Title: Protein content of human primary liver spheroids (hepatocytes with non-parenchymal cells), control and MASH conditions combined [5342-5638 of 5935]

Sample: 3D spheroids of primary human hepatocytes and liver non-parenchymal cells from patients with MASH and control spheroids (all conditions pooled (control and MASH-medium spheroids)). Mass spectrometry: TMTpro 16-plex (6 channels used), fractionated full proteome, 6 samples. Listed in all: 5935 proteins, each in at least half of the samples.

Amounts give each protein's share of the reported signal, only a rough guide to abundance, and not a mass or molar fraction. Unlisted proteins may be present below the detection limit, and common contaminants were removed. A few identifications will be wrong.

MTMR11  3.2 ppm
TDP2  3.2 ppm
GLTP  3.2 ppm
GORAB  3.2 ppm
MMP15  3.2 ppm
PUSL1  3.2 ppm
TFB1M  3.1 ppm
ADAMTS13  3.1 ppm
SETDB1  3.1 ppm
UBXN7  3.1 ppm
TEFM  3.1 ppm
BABAM1  3.1 ppm
COMMD6  3.1 ppm
ADPGK  3.1 ppm
IMP3  3.1 ppm
LEAP2  3.1 ppm
ATL1  3.1 ppm
KIDINS220  3.1 ppm
CYP21A2  3.1 ppm
IPO8  3.1 ppm
LOXL1  3.1 ppm
BAD  3.1 ppm
SNUPN  3.1 ppm
TRIM15  3 ppm
SMIM24  3 ppm
NUDT7  3 ppm
PNPLA3  3 ppm
ALKBH7  3 ppm
MAN2B2  3 ppm
CYP1A1  3 ppm
SLC26A6  3 ppm
SLC4A1AP  3 ppm
BCCIP  3 ppm
RRP1B  3 ppm
CRTC1  3 ppm
KIF13A  3 ppm
FHIP2B  3 ppm
DPT  3 ppm
NCOR2  3 ppm
ATP2C1  3 ppm
NXN  2.9 ppm
STK3  2.9 ppm
TANC1  2.9 ppm
TUBGCP6  2.9 ppm
FMNL2  2.9 ppm
SMAD2  2.9 ppm
PIGO  2.9 ppm
SLC20A1  2.9 ppm
UBFD1  2.9 ppm
BCAS3  2.9 ppm
ARMCX1  2.9 ppm
POLR2M  2.9 ppm
FBXL4  2.9 ppm
TIGAR  2.9 ppm
VPS37C  2.9 ppm
NOP9  2.9 ppm
DDX20  2.9 ppm
CYB5R4  2.9 ppm
GPR180  2.9 ppm
IHH/SHH  2.9 ppm
MTG2  2.9 ppm
DAPK1  2.9 ppm
DNAJC21  2.8 ppm
PRKAR1B  2.8 ppm
SGMS1  2.8 ppm
EIF1AD  2.8 ppm
KAT5  2.8 ppm
NHP2  2.8 ppm
MTRR  2.8 ppm
RHOF  2.8 ppm
TBCK  2.8 ppm
GFAP  2.8 ppm
SFT2D3  2.8 ppm
RAB11FIP5  2.8 ppm
GSK3B  2.8 ppm
TUFT1  2.8 ppm
SEMA3C  2.8 ppm
DPYD  2.8 ppm
STRBP  2.8 ppm
BTD  2.8 ppm
APOF  2.8 ppm
COQ4  2.8 ppm
ATXN3  2.8 ppm
DES  2.8 ppm
HYAL3  2.8 ppm
EPM2AIP1  2.8 ppm
SNX10  2.8 ppm
TYROBP  2.8 ppm
SUPT7L  2.8 ppm
SBF2  2.7 ppm
FHIP1B  2.7 ppm
CLCN3  2.7 ppm
C1orf122  2.7 ppm
ANK3  2.7 ppm
BRD3  2.7 ppm
WDR24  2.7 ppm
SLC25A45  2.7 ppm
PLXNB1  2.7 ppm
TMEM259  2.7 ppm
WDR41  2.7 ppm
GPATCH4  2.7 ppm
MINDY3  2.7 ppm
CAMSAP2  2.7 ppm
SOWAHB  2.7 ppm
ANKRD44  2.7 ppm
GULP1  2.7 ppm
BOD1L1  2.7 ppm
SGSM3  2.7 ppm
TSC1  2.7 ppm
DDX52  2.7 ppm
ZC3HC1  2.6 ppm
GPATCH8  2.6 ppm
ALS2  2.6 ppm
F7  2.6 ppm
HNF1A  2.6 ppm
UCKL1  2.6 ppm
FMNL3  2.6 ppm
MDP1  2.6 ppm
NDUFAF5  2.6 ppm
FAM20A  2.6 ppm
TSC22D4  2.6 ppm
SPARCL1  2.6 ppm
GEMIN8  2.6 ppm
TREX1  2.6 ppm
ISY1  2.6 ppm
ERAL1  2.6 ppm
ADCY9  2.6 ppm
USP3  2.6 ppm
HPS5  2.6 ppm
SDE2  2.6 ppm
PAM  2.6 ppm
PLEK  2.6 ppm
GBP4  2.5 ppm
UGGT2  2.5 ppm
CARNMT1  2.5 ppm
MED11  2.5 ppm
KRI1  2.5 ppm
EIF2AK4  2.5 ppm
C4A  2.5 ppm
NSUN5  2.5 ppm
MPG  2.5 ppm
TRAPPC14  2.5 ppm
FBXW11/BTRC  2.5 ppm
CNOT7  2.5 ppm
UBQLN4  2.5 ppm
DHX40  2.4 ppm
KBTBD11  2.4 ppm
SLC5A6  2.4 ppm
SLC17A9  2.4 ppm
PFKFB3  2.4 ppm
STAG2  2.4 ppm
MAP4K3  2.4 ppm
ABR  2.4 ppm
C2orf68  2.4 ppm
YAP1  2.4 ppm
ARPIN  2.4 ppm
CBX8  2.4 ppm
CDKN1A  2.4 ppm
HLA-B  2.4 ppm
TSSC4  2.4 ppm
GCH1  2.4 ppm
AKT1S1  2.4 ppm
FCGRT  2.4 ppm
RNF141  2.4 ppm
PNKP  2.4 ppm
PHACTR4  2.4 ppm
N4BP2  2.3 ppm
SMNDC1  2.3 ppm
ABL1  2.3 ppm
PUM2  2.3 ppm
RB1CC1  2.3 ppm
UVSSA  2.3 ppm
CTSC  2.3 ppm
POLD1  2.3 ppm
PINX1  2.3 ppm
CCNT1  2.3 ppm
IRS1  2.3 ppm
HMG20B  2.3 ppm
ATRX  2.3 ppm
UBE3B  2.3 ppm
ATG2A  2.3 ppm
NOM1  2.3 ppm
ARHGEF18  2.2 ppm
ARHGEF17  2.2 ppm
RILPL1  2.2 ppm
CYB5R2  2.2 ppm
CXorf38  2.2 ppm
TANGO6  2.2 ppm
B4GALT7  2.2 ppm
PECAM1  2.2 ppm
TOP3B  2.2 ppm
RRP9  2.2 ppm
GRAMD2B  2.2 ppm
CDC123  2.2 ppm
ANAPC2  2.2 ppm
GSTM4  2.2 ppm
DVL3  2.2 ppm
ZC3H4  2.2 ppm
RAB29  2.2 ppm
SLC16A3  2.1 ppm
PARVB  2.1 ppm
HK3  2.1 ppm
SMC6  2.1 ppm
CMC4  2.1 ppm
ATAT1  2.1 ppm
SLC9A7  2.1 ppm
KDM2A  2.1 ppm
SHROOM3  2.1 ppm
TAF7  2.1 ppm
PNPLA7  2.1 ppm
MRPL53  2.1 ppm
PROSER2  2.1 ppm
CYTH3/CYTH2  2.1 ppm
NR2F2/NR2F1  2.1 ppm
ZNF451  2.1 ppm
SRCAP  2.1 ppm
CIAO3  2.1 ppm
AKTIP  2.1 ppm
HBA1  2.1 ppm
GTF3C4  2 ppm
TRUB1  2 ppm
EPHA2  2 ppm
EPB41L3  2 ppm
CD38  2 ppm
DKK3  2 ppm
SMIM13  2 ppm
BORCS8  2 ppm
PIKFYVE  2 ppm
TLK1  2 ppm
TSR1  2 ppm
SMG7  2 ppm
PIGG  2 ppm
CRYBG1  2 ppm
MMTAG2  2 ppm
NVL  2 ppm
CSTF2  2 ppm
CDKAL1  1.9 ppm
ADA  1.9 ppm
MAP3K21  1.9 ppm
TMCO4  1.9 ppm
UBE2G1  1.9 ppm
SYNJ1  1.9 ppm
GNPTG  1.9 ppm
ZSCAN18  1.9 ppm
GNL2  1.9 ppm
MCM5  1.9 ppm
ERCC2  1.9 ppm
MRM1  1.9 ppm
ITGBL1  1.9 ppm
ATPSCKMT  1.9 ppm
ARID4A  1.9 ppm
SETD1A  1.9 ppm
RTP3  1.9 ppm
MED1  1.9 ppm
TMEM143  1.9 ppm
ASAP1  1.9 ppm
TBC1D1  1.9 ppm
PANX1  1.9 ppm
ABCC9  1.9 ppm
SLC9A8  1.9 ppm
NIN  1.8 ppm
TPCN2  1.8 ppm
TRIM55  1.8 ppm
CES3  1.8 ppm
GTF2E1  1.8 ppm
LRCH4  1.8 ppm
C1GALT1  1.8 ppm
TMEM223  1.8 ppm
TTC28  1.8 ppm
NCOA2  1.8 ppm
MAP4K5  1.8 ppm
PAK1IP1  1.8 ppm
TMEM176A  1.8 ppm
RASA3  1.8 ppm
P3H4  1.8 ppm
USP34  1.8 ppm
ZNF512  1.8 ppm
UBN1  1.8 ppm
MAN2A2  1.8 ppm
ZC2HC1A  1.8 ppm
MIER1  1.8 ppm
WWTR1  1.8 ppm
NAPEPLD  1.8 ppm
SPG11  1.8 ppm
UNC5CL  1.8 ppm
CCDC9B  1.8 ppm
STARD13  1.8 ppm
PRKAA2  1.8 ppm
RP9  1.7 ppm
CLEC3B  1.7 ppm
CPM  1.7 ppm
SNX24  1.7 ppm
FRMD4A  1.7 ppm
RNF115  1.7 ppm
RPL37  1.7 ppm
ROBO1  1.7 ppm
MSI2  1.7 ppm